# Pseudomonas aeruginosa UDP-2,3-diacylglucosamine hydrolase (lpxH)

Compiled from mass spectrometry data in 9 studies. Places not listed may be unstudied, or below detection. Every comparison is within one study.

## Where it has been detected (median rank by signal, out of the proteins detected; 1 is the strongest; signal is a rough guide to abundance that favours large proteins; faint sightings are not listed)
cultured cells (Pseudomonas aeruginosa with Pseudomonas phage WCHPA-P1)	no. 1400 of 3400 (1 study)
cultured cells (Pseudomonas aeruginosa with Pseudomonas phage phiKZ)	no. 1500 of 2700 (1 study)
cultured cells	no. 1900 of 3800 (7 studies, 1600 to 2500)

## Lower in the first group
Pseudomonas aeruginosa cultured in LB medium to early stationary phase | oxaborole-resistant mutant 11 vs wild type | 1.7-fold (n=4)